**CerP 35:1**

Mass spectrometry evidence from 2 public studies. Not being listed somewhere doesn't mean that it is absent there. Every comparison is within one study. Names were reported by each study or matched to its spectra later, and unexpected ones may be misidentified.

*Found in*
- pancreatic cyst fluid (Homo sapiens); 1 study
- skeletal muscle (Homo sapiens); 1 study
- muscle (Homo sapiens); 1 study